Title: Cspg4 Chondroitin sulfate proteoglycan 4, Mus musculus

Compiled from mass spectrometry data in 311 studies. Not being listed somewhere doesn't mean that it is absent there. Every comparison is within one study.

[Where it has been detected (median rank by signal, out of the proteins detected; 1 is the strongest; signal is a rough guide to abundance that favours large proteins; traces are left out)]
intestinal smooth muscle — rank 95 of 960 (1 study)
TtT/GF cells — rank 150 of 2000 (1 study)
thoracic aorta — rank 240 of 4400 (2 studies, 150 to 330)
aorta — rank 260 of 2800 (6 studies, 180 to 730)
aortic arch — rank 220 of 1900 (2 studies, 81 to 360)
nucleus pulposus — rank 380 of 4300 (1 study)
aortic root — rank 300 of 2400 (1 study)
superior mesenteric artery — rank 350 of 2400 (1 study)
peripheral nerve — rank 510 of 2900 (1 study)
tenocytes — rank 760 of 6200 (1 study)
forepaw — rank 570 of 3500 (1 study)
intestinal villus — rank 320 of 1000 (1 study)
cardiac outflow tract — rank 780 of 6200 (1 study)
middle cerebral artery — rank 340 of 1100 (1 study)
kidney glomerulus — rank 980 of 8800 (1 study)
cerebral microvessels — rank 510 of 2300 (1 study)
diaphragm — rank 830 of 6100 (1 study)
embryonic fibroblasts — rank 1000 of 6400 (17 studies, middle half 710 to 1900)
small mesenteric artery — rank 410 of 1100 (1 study)
ileum — rank 1000 of 6100 (1 study)
brown adipose tissue — rank 830 of 3800 (12 studies, middle half 570 to 1000)
glomerulus — rank 1100 of 6100 (5 studies, 420 to 1700)
adipose tissue — rank 1100 of 6500 (1 study)
sciatic nerve — rank 1100 of 5500 (6 studies, 210 to 1500)
skin — rank 1100 of 5400 (2 studies, 860 to 1300)
blood plasma — rank 720 of 2400 (1 study)
heart left ventricle — rank 1000 of 4600 (4 studies, 750 to 1500)
NIH-3T3 cells — rank 1000 of 4900 (7 studies, 120 to 2300)
cardiomyocytes — rank 1100 of 5500 (1 study)
proximal colon — rank 1300 of 5900 (1 study)
subcutaneous adipose tissue — rank 1300 of 6200 (2 studies, 1200 to 1400)
ascites — rank 650 of 1500 (2 studies, 590 to 720)
intestine — rank 1500 of 7600 (3 studies, 1400 to 2600)
back skin — rank 1000 of 3600 (1 study)
primary myoblasts — rank 1100 of 4100 (1 study)
subcutaneous white adipose tissue — rank 1400 of 6100 (3 studies, 1300 to 1500)
gonadal white adipocytes — rank 1600 of 7600 (1 study)
mammary xenograft tumor (Homo sapiens with Mus musculus) — rank 1700 of 8100 (1 study)
distal colon — rank 1400 of 6000 (1 study)
cerebrospinal fluid — rank 800 of 1800 (5 studies, 470 to 1000)
urine — rank 850 of 2000 (1 study)
intestinal crypt (Paneth cell-enriched) — rank 600 of 1000 (1 study)
skeletal muscle — rank 1200 of 3800 (5 studies, 980 to 2800)
heart — rank 1300 of 4400 (23 studies, middle half 1000 to 2100)
hippocampal neurons — rank 1800 of 8000 (1 study)
lung — rank 1500 of 5700 (18 studies, middle half 1100 to 1800)
jejunum — rank 1800 of 7600 (2 studies, 1600 to 2000)
CLU177 cells — rank 1400 of 4100 (1 study)
stomach — rank 1900 of 7700 (3 studies, 1000 to 2500)
dorsal root ganglion — rank 2000 of 7900 (3 studies, 1800 to 2100)
large intestine — rank 2000 of 7300 (1 study)
epididymal white adipose tissue — rank 1700 of 5500 (4 studies, 1300 to 2500)
right ventricle — rank 1700 of 4900 (3 studies, 1400 to 2400)
mixed forebrain culture — rank 1400 of 3300 (1 study)
cochlea — rank 930 of 1500 (1 study)
right atrium — rank 1800 of 5500 (2 studies, 1700 to 1900)
soleus muscle — rank 1700 of 4900 (4 studies, 1500 to 3100)
visceral adipose tissue — rank 1900 of 6300 (2 studies, 1800 to 2000)
left atrium — rank 1800 of 5300 (2 studies, 1500 to 2100)
calvarial osteoblasts — rank 1700 of 4800 (1 study)
gonadal adipose tissue — rank 2000 of 6400 (1 study)
spinal cord stem cell cultures — rank 2200 of 7700 (1 study)
thalamus — rank 2400 of 8800 (1 study)
paw skin — rank 2100 of 6900 (2 studies, 2000 to 2200)
hippocampal slice culture — rank 1100 of 1800 (1 study)
glomeruli — rank 2700 of 9700 (1 study)
renal proximal tubule cells — rank 1200 of 2000 (1 study)
cecum — rank 1800 of 4200 (1 study)
circle of Willis — rank 1700 of 4000 (1 study)
left ventricle — rank 1900 of 4900 (4 studies, 1400 to 2300)
ovary — rank 2300 of 6900 (2 studies, 1800 to 2800)
frontal cortex — rank 2100 of 5400 (2 studies, 800 to 3400)
cecal submucosal edema — rank 1300 of 2100 (1 study)
mesangial cells — rank 1700 of 3500 (1 study)
blood myeloid cells — rank 2400 of 6000 (1 study)
embryo head — rank 2600 of 7400 (1 study)
C2C12 myotubes — rank 1900 of 3600 (3 studies, 1600 to 2200)
colon — rank 1900 of 3900 (9 studies, middle half 1500 to 2200)
tibialis anterior muscle — rank 1700 of 3000 (1 study)
spinal cord neural stem cells — rank 2300 of 5400 (1 study)
cerebral cortex — rank 2700 of 6700 (8 studies, middle half 2100 to 2900)
prefrontal cortex — rank 2600 of 6200 (3 studies, 2100 to 3400)
brain — rank 2600 of 6000 (28 studies, middle half 1900 to 3400)
posterior presomitic mesoderm — rank 2800 of 7400 (1 study)
pericytes — rank 2400 of 5000 (1 study)
tendon — rank 1800 of 3000 (2 studies, 1300 to 2300)
kidney — rank 2500 of 5800 (17 studies, middle half 1700 to 3100)
lung tumor — rank 2500 of 5500 (1 study)
cortical neurons — rank 2400 of 5100 (2 studies, 1800 to 3100)
hypothalamus — rank 2700 of 6300 (5 studies, 1100 to 4300)
colon (Mus musculus with Citrobacter rodentium) — rank 2400 of 4700 (1 study)
heart infarct border zone — rank 1900 of 2900 (1 study)
retina — rank 3100 of 7700 (1 study)
spinal cord — rank 2100 of 3500 (3 studies, 600 to 3300)
small intestine — rank 2800 of 6000 (2 studies, 2600 to 3000)
corpus callosum — rank 2600 of 5100 (2 studies, 2000 to 3200)
anterior presomitic mesoderm — rank 3200 of 7500 (1 study)
hippocampus — rank 2700 of 5500 (21 studies, middle half 2100 to 3400)
testis — rank 3400 of 7200 (3 studies, 1500 to 6600)
somites — rank 3500 of 7500 (1 study)
striatum — rank 3200 of 6100 (6 studies, 2100 to 4900)
midbrain — rank 2900 of 5100 (1 study)
muscle stem cells — rank 3200 of 5900 (2 studies, 3100 to 3300)
cortico-hippocampal neurons — rank 2600 of 3800 (1 study)
nucleus accumbens — rank 3100 of 5400 (1 study)
cortex — rank 3500 of 6700 (1 study)
neural stem cells — rank 3500 of 6500 (2 studies, 730 to 6200)
hippocampal graft (Homo sapiens with Mus musculus) — rank 3800 of 7600 (1 study)
quadriceps muscle — rank 2900 of 4200 (2 studies, 2100 to 3600)
cultured microglia — rank 3700 of 7000 (1 study)
fibroblasts — rank 4000 of 7900 (1 study)
pancreas — rank 3400 of 5300 (2 studies, 1800 to 4900)
brainstem — rank 3300 of 5000 (2 studies, 2000 to 4600)
neuroblastoma tumor — rank 4300 of 8200 (2 studies, 3700 to 4800)
C2C12 cells — rank 4100 of 7200 (1 study)
spleen — rank 4200 of 7500 (3 studies, 3300 to 4700)
cerebellum — rank 4100 of 6600 (5 studies, 2800 to 4700)
bone marrow — rank 4300 of 6200 (1 study)

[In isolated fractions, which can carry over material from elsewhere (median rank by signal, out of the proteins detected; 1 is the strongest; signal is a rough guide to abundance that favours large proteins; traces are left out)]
primary myoblasts, cytoplasm — rank 120 of 3800 (1 study)
embryonic fibroblasts, membranes — rank 160 of 3700 (1 study)
HCA1 hepatocellular carcinoma cells, extracellular vesicles — rank 86 of 560 (1 study)
mouse embryonic fibroblasts, extracellular vesicles — rank 77 of 380 (1 study)
heart, membranes — rank 310 of 4900 (1 study)
C2C12 cells, extracellular vesicles — rank 110 of 540 (1 study)
MC3T3-E1 osteoblasts, extracellular vesicles — rank 140 of 650 (1 study)
pancreatic cancer cells, cell surface — rank 150 of 590 (1 study)
SCLC cells, extracellular vesicles — rank 300 of 2300 (1 study)
astrocytes, culture medium — rank 370 of 3400 (1 study)
9091 pancreatic cancer cells, culture medium — rank 360 of 2700 (1 study)
urinary bladder, integral membranes — rank 310 of 1800 (1 study)
C2C12 myotubes, culture medium — rank 300 of 1200 (1 study)
tail tendon, soluble fraction — rank 460 of 2600 (1 study)
fibroblasts, culture medium — rank 430 of 1900 (2 studies, 380 to 470)
brain, membranes — rank 680 of 4300 (2 studies, 540 to 820)
cortical cultures, culture medium (Mus musculus with Human alphaherpesvirus 1) — rank 530 of 2600 (1 study)
brown adipose tissue, mitochondria — rank 710 of 4300 (1 study)
pancreas, soluble fraction — rank 740 of 4000 (1 study)
brown adipocytes, mitochondria — rank 680 of 3200 (1 study)
gonadal white adipocytes, culture medium — rank 1000 of 6900 (1 study)
cerebral cortex, synaptoneurosomes — rank 1300 of 8600 (1 study)
mesothelial cells, membranes — rank 1100 of 6000 (1 study)
heart left ventricle, soluble fraction — rank 990 of 3800 (1 study)
cerebral cortex, synaptosomes — rank 1400 of 4800 (1 study)
lung, nuclear extract — rank 1900 of 7400 (1 study)

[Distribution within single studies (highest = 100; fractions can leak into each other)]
kidney 100, brain 100, liver 50
intestinal smooth muscle 100, intestinal villus 36, intestinal crypt (Paneth cell-enriched) 12
subcutaneous white adipose tissue 100, lung 69, stomach 66, large intestine 64, down to spleen 21
sciatic nerve 100, dorsal root ganglion 56, paw skin 41, dorsal spinal cord 26

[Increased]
adipocyte-derived extracellular vesicles from epididymal white adipose tissue of male C57BL/6J mice, isolated by ultracentrifugation; obese vs lean mice, ultracentrifugation-isolated AdEVs: 2.1× (n=4)
C2C12 mouse myoblast cell lysates; Igf2 GGCT motif deletion vs wild type: 3.5×
cerebrospinal fluid of mice; A30P alpha-synuclein transgenic vs wild type, at 18 months of age: 2.9× (n=6)
cerebrospinal fluid of mice; 18 months vs 3 months of age, A30P transgenic: 2.5× (n=6)
mouse embryonic fibroblasts; CLPP siRNA vs non-targeting control siRNA: 1.6× (n=4)
mouse embryonic fibroblasts; CLPP siRNA vs control, both treated with 1.5 mM IMT for 48 h: 2.3× (n=4)
heart tissue of mice; heterozygous Chchd10 mutant knock-in vs wild type: 1.3× (n=4)
heart tissue of mice; Barth syndrome model vs wild type, both given solvent: 4.7× (n=3)
hearts of mice; AAV wild-type Rbm20 vs PBS, in wild-type mice: 1.4× (n=4)
hearts of mice; Rbm20-R636Q homozygous (DCM) vs wild type, both given PBS: 1.4× (n=4)
inguinal white adipose tissue of adult male C57BL/6J mice; high-fat diet-induced obesity vs chow-fed control: 1.6× (n=5)
polysome fraction from neocortex of CD-1 mice; E17 vs E15.5: 3.5× (n=3)
NIH 3T3 mouse fibroblasts embedded in 3D collagen type I matrices; stiff vs soft collagen matrix, both in normoxia: 1.5× (n=3)
oocytes isolated from mouse ovaries; postnatal day 15 vs day 10: quantified only in P15 (n=6)
primary myoblasts isolated from mouse gastrocnemius muscle and expanded in culture; ERK inhibitor (24 h) vs DMSO: 14× (n=3)
right ventricle of adult mice; chronic hypoxia vs standard chow diet (normoxia): 1.6× (n=4)
sorted male germ cells from mouse testis; zygotene vs leptotene spermatocytes: 3.4× (n=3)

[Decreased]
secreted proteins in concentrated culture supernatant of mouse 9091 pancreatic cancer cells; trametinib plus nintedanib (3 days) vs untreated: 2.3× (n=3)
secreted proteins in concentrated culture supernatant of mouse 9091 pancreatic cancer cells; trametinib plus nintedanib (7 days) vs untreated: 4× (n=3)
aorta segments of adult male Apoe-/- mice; angiotensin II infusion vs saline: 1.6× (n=48)
brain of C57BL/6J mice; 4 weeks vs 1 week of age: 2.2× (n=9)
mouse embryonic fibroblasts and early iPSC colonies during reprogramming with Yamanaka factors; day 3 vs day 0 of reprogramming, wild-type: 5.2× (n=3)
mouse embryonic fibroblasts and early iPSC colonies during reprogramming with Yamanaka factors; day 3 vs day 0 of reprogramming, CYLD-deficient: 6.2× (n=3)
epididymal visceral white adipose tissue of mice; 8 weeks high-fat diet vs 8 weeks regular chow: 2.2× (n=5)
epididymal visceral white adipose tissue of mice; 4 weeks high-fat diet then 4 weeks chow vs 8 weeks regular chow: 3.4× (n=5)
medium conditioned for 24 h by gonadal white adipose tissue adipocytes from high-fat-diet-fed mice; medium from Atg7 knockout adipocytes vs medium from wild type adipocytes, both on high-fat diet: 4.3× (n=4)
kidney of C57BL/6J mice; 4 weeks vs 1 week of age: 1.9× (n=10)
mouse macrophages in culture; Neisseria OMVs (50 µg/mL, 24 h) vs PBS: 2.6× (n=3)
matrix vesicles isolated from extracellular matrix of MC3T3-E1 mouse osteoblast cultures; day 21 vs day 7 of osteogenic differentiation: 1.9× (n=3)
mouse NIH-3T3 fibroblasts; valinomycin vs vehicle: 6.5× (n=3)
mouse NIH-3T3 fibroblasts; valinomycin with oleic acid vs valinomycin alone: 1.6× (n=3)
mouse NIH/3T3 fibroblasts; cycloheximide vs control: 2.4× (n=4)
NIH3T3 mouse fibroblast stable clones expressing human Erk1; Erk1 R84H vs wild-type Erk1, day 1: 1.7× (n=3)
conditioned medium of cultured pancreatic cancer cells derived from KPCP mouse tumors; BB94 vs DMSO: 1.8× (n=3)
back skin of adult mice; imiquimod with vehicle gel vs vehicle gel only: 2.1× (n=6)
sorted male germ cells from mouse testis; early pachytene vs zygotene spermatocytes: 1.9× (n=3)

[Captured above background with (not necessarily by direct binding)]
cerebellum homogenates of 5-week-old mice; photosensitizer compound 2 vs control compound: 20× (n=3)
primary hippocampal neurons from wild-type neonatal mice cultured to DIV12, biotinylated by antibody-guided proximity labeling; anti-IgLON5 antibody-induced IgLON5 cluster proximity labeling vs control IgG labeling: 3.4× (n=4)
pull-downs with biotinylated peptides from sciatic nerve axoplasm of mice; R3 peptide pull-down vs A3 control peptide pull-down: quantified only in R3 peptide (n=3)
pull-downs with biotinylated peptides from sciatic nerve axoplasm of mice; R4 peptide pull-down vs N4 control peptide pull-down: quantified only in R4 peptide (n=3)

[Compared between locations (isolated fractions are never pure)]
Mus musculus; isolated brain endothelial cells vs full brain tissue: 7.3× lower (n=4)
Mus musculus; dorsal spinal cord vs dorsal root ganglia: 2.2× lower (n=6)
laser-capture microdissected regions of mouse small intestine; crypt region (Paneth cell-enriched) vs smooth muscle: 7.9× lower (n=3)
Mus musculus; liver vs brain: 2× lower (n=2)
Mus musculus; liver vs brain: 1.4× lower (n=2)
Mus musculus nuclear extract; lung vs liver, ZT10: quantified only in Lung ZT10 (n=3)
Mus musculus; mesangial cells vs endothelial cells: quantified only in mesangial (n=5)
heart tissue of mice; right atrium vs right ventricle: 1.5× lower (n=3)

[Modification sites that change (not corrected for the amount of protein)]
S2208 O-GalNAc glycosylation (Q8VHY0): submandibular gland of six-month-old female mice; Galnt3 knockout vs wild type: 1.5× lower (n=2)
S2208 O-GalNAc glycosylation (Q8VHY0): submandibular gland of six-month-old male mice; Galnt3 knockout vs wild type: 1.5× higher (n=2)
T2200 O-GalNAc glycosylation (Q8VHY0): submandibular gland of six-month-old female mice; Galnt3 knockout vs wild type: 1.6× lower (n=2)
T2200 O-GalNAc glycosylation (Q8VHY0): submandibular gland of six-month-old male mice; Galnt3 knockout vs wild type: 1.5× higher (n=2)
T2266 phosphorylation (Q8VHY0): mouse NIH3T3 cell clones stably expressing human Erk1; day 3 vs day 1 after plating, Erk1 R84H: 2.8× lower (n=3)
T2266 phosphorylation (Q8VHY0): mouse NIH3T3 cell clones stably expressing human Erk1; BVD-523 vs no inhibitor, Erk1 R84S, day 3: 4.6× lower (n=3)
T2279 phosphorylation (Q8VHY0): mouse NIH3T3 cell clones stably expressing human Erk1; BVD-523 vs no inhibitor, Erk1 R84S, day 3: 2.3× lower (n=3)